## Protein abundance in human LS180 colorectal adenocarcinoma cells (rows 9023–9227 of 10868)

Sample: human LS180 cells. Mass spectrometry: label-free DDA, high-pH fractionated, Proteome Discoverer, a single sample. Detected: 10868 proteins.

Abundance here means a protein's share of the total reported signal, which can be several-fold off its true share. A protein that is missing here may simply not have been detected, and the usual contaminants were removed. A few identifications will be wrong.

rank	gene	accession	abundance (ppm)
9023	CNTN1	Q12860	0.97
9024	KICS2	Q96MD2	0.97
9025	PLA2G3	Q9NZ20	0.97
9026	CNTLN	Q9NXG0	0.96
9027	B3GNTL1	Q67FW5	0.96
9028	CHIC2	Q9UKJ5	0.96
9029	DAP	P51397	0.96
9030	PHOSPHO2	Q8TCD6	0.96
9031	TNFRSF11B	O00300	0.96
9032	ARL4A	P40617	0.96
9033	HEMK2	Q9Y5N5	0.96
9034	GKAP1	Q5VSY0	0.96
9035	DUSP14	O95147	0.96
9036	SPIN4	Q56A73	0.96
9037	UGT2B15	P54855	0.96
9038	PCLO	Q9Y6V0	0.95
9039	B4GALT5	O43286	0.95
9040	NMRK1	Q9NWW6	0.95
9041	ZNRF3	Q9ULT6	0.95
9042	AMD1	P17707	0.95
9043	USP53	Q70EK8	0.95
9044	ATMIN	O43313	0.95
9045	B4GALNT3	Q6L9W6	0.95
9046	RHOU	Q7L0Q8	0.95
9047	ZSCAN5A	Q9BUG6	0.95
9048	SDC4	P31431	0.95
9049	EYA4	O95677	0.94
9050	SLC9A2	Q9UBY0	0.94
9051	AIFM3	Q96NN9	0.94
9052	SNAPC5	O75971	0.94
9053	DDIT3	P35638	0.94
9054	PPP1R15B	Q5SWA1	0.94
9055	TUBB1	Q9H4B7	0.94
9056	FAM167B	Q9BTA0	0.93
9057	PRELID1	Q9Y255	0.93
9058	ACBD4	Q8NC06	0.93
9059	TSPO	P30536	0.93
9060	ZNF655	Q8N720	0.93
9061	NAA40	Q86UY6	0.93
9062	NIPAL3	Q6P499	0.93
9063	SDHAF4	Q5VUM1	0.93
9064	IL16	Q14005	0.93
9065	TRIM15	Q9C019	0.93
9066	ARL6IP6	Q8N6S5	0.93
9067	PDE8B	O95263	0.93
9068	SERPING1	P05155	0.93
9069	CIBAR1	A1XBS5	0.93
9070	GGT6	Q6P531	0.92
9071	GREB1	Q4ZG55	0.92
9072	CTSV	O60911	0.92
9073	TSHZ3	Q63HK5	0.92
9074	BBLN	Q9BUW7	0.92
9075	FAM89B	Q8N5H3	0.92
9076	SYDE2	Q5VT97	0.92
9077	ANGPTL3	Q9Y5C1	0.92
9078	ZUP1	Q96AP4	0.92
9079	ULBP3	Q9BZM4	0.92
9080	SERPINI1	Q99574	0.92
9081	NEFL	P07196	0.92
9082	ZNF710	Q8N1W2	0.92
9083	FAM219A	Q8IW50	0.91
9084	SGCE	O43556	0.91
9085	BTG1	P62324	0.91
9086	WTIP	A6NIX2	0.91
9087	NXT2	Q9NPJ8	0.91
9088	ENO3	P13929	0.91
9089	ZNF669	Q96BR6	0.91
9090	C9orf152	Q5JTZ5	0.91
9091	TRIM62	Q9BVG3	0.91
9092	TNFSF10	P50591	0.91
9093	NRN1	Q9NPD7	0.91
9094	ITGB7	P26010	0.91
9095	CD74	P04233	0.91
9096	TMC7	Q7Z402	0.9
9097	RTN2	O75298	0.9
9098	KAT2B	Q92831	0.9
9099	PAH	P00439	0.9
9100	GUCY1B1	Q02153	0.9
9101	ATP11C	Q8NB49	0.9
9102	SERTAD4	Q9NUC0	0.9
9103	BCL7A	Q4VC05	0.9
9104	FGD1	P98174	0.9
9105	SMUG1	Q53HV7	0.9
9106	SLC29A3	Q9BZD2	0.9
9107	SLC38A3	Q99624	0.9
9108	ACP5	P13686	0.89
9109	CSAD	Q9Y600	0.89
9110	ZNF639	Q9UID6	0.89
9111	SLC9A8	Q9Y2E8	0.89
9112	CEP104	O60308	0.89
9113	CHST12	Q9NRB3	0.89
9114	DTX4	Q9Y2E6	0.89
9115	DMWD	Q09019	0.89
9116	GAS8	O95995	0.89
9117	VWA1	Q6PCB0	0.89
9118	CBFA2T2	O43439	0.89
9119	MPZL2	O60487	0.89
9120	CERCAM	Q5T4B2	0.88
9121	MIEF2	Q96C03	0.88
9122	TPCN2	Q8NHX9	0.88
9123	UBXN2A	P68543	0.88
9124	PHLPP2	Q6ZVD8	0.88
9125	ABCB9	Q9NP78	0.88
9126	CPEB3	Q8NE35	0.88
9127	FLRT2	O43155	0.88
9128	PID1	Q7Z2X4	0.88
9129	ALPK1	Q96QP1	0.88
9130	FGFR2	P21802	0.88
9131	ABCD2	Q9UBJ2	0.87
9132	NPW	Q8N729	0.87
9133	ST6GALNAC4	Q9H4F1	0.87
9134	KLK1	P06870	0.87
9135	MREG	Q8N565	0.87
9136	ERBB4	Q15303	0.87
9137	WIPF1	O43516	0.87
9138	RTKN2	Q8IZC4	0.87
9139	NELL2	Q99435	0.87
9140	EPHB6	O15197	0.86
9141	EAF2	Q96CJ1	0.86
9142	PER1	O15534	0.86
9143	COA8	Q96IL0	0.86
9144	SMOC1	Q9H4F8	0.86
9145	PER3	P56645	0.86
9146	HILPDA	Q9Y5L2	0.86
9147	SMIM1	B2RUZ4	0.86
9148	SFRP1	Q8N474	0.86
9149	RFLNB	Q8N5W9	0.86
9150	PRLR	P16471	0.85
9151	ZNF446	Q9NWS9	0.85
9152	DUSP22	Q9NRW4	0.85
9153	SIX5	Q8N196	0.85
9154	E2F1	Q01094	0.85
9155	HEMK1	Q9Y5R4	0.85
9156	LRRC49	Q8IUZ0	0.85
9157	NAIF1	Q69YI7	0.85
9158	ING1	Q9UK53	0.85
9159	ZNF354A	O60765	0.85
9160	AREL1	O15033	0.85
9161	AFF3	P51826	0.85
9162	GSDMB	Q8TAX9	0.84
9163	MAB21L4	Q08AI8	0.84
9164	ENTPD4	Q9Y227	0.84
9165	CRY2	Q49AN0	0.84
9166	TMEM14C	Q9P0S9	0.84
9167	PRRT3	Q5FWE3	0.84
9168	CORO2B	Q9UQ03	0.84
9169	ESPN	B1AK53	0.84
9170	EVI2B	P34910	0.84
9171	FBN2	P35556	0.84
9172	CENATAC	Q86UT8	0.84
9173	ZNF623	O75123	0.84
9174	ZNF721	Q8TF20	0.84
9175	ZNF791	Q3KP31	0.84
9176	CLUAP1	Q96AJ1	0.84
9177	GLT8D2	Q9H1C3	0.84
9178	CRPPA	A4D126	0.84
9179	TRAK1	Q9UPV9	0.84
9180	RBM18	Q96H35	0.84
9181	PSEN2	P49810	0.83
9182	ZNF275	Q9NSD4	0.83
9183	WDR54	Q9H977	0.83
9184	HSP90AA4P	Q58FG1	0.83
9185	SRF	P11831	0.83
9186	ZBED6	P86452	0.83
9187	GPR143	P51810	0.83
9188	NFATC1	O95644	0.83
9189	NRBP2	Q9NSY0	0.83
9190	MGAM2	Q2M2H8	0.83
9191	ZNF276	Q8N554	0.83
9192	LPAR2	Q9HBW0	0.83
9193	EBF1	Q9UH73	0.83
9194	B4GALT2	O60909	0.83
9195	PCDH7	O60245	0.83
9196	CFB	P00751	0.83
9197	MTERF2	Q49AM1	0.82
9198	PCDHB2	Q9Y5E7	0.82
9199	CYP2U1	Q7Z449	0.82
9200	CCDC106	Q9BWC9	0.82
9201	MEX3B	Q6ZN04	0.82
9202	SGCD	Q92629	0.82
9203	EHD3	Q9NZN3	0.82
9204	TRIM58	Q8NG06	0.82
9205	KLB	Q86Z14	0.82
9206	ZSCAN29	Q8IWY8	0.82
9207	MOSPD3	O75425	0.82
9208	COL4A1	P02462	0.82
9209	H1-3	P16402	0.81
9210	B9D2	Q9BPU9	0.81
9211	VSIG8	P0DPA2	0.81
9212	GLRX2	Q9NS18	0.81
9213	ZNF395	Q9H8N7	0.81
9214	MXRA8	Q9BRK3	0.81
9215	PALM	O75781	0.81
9216	STEAP2	Q8NFT2	0.8
9217	SDR42E1	Q8WUS8	0.8
9218	RASSF9	O75901	0.8
9219	CD302	Q8IX05	0.8
9220	MRC2	Q9UBG0	0.8
9221	CACNB3	P54284	0.8
9222	HERC6	Q8IVU3	0.8
9223	ZNF107	Q9UII5	0.8
9224	ADAM22	Q9P0K1	0.8
9225	ZNF792	Q3KQV3	0.8
9226	ASGR2	P07307	0.8
9227	F10	P00742	0.8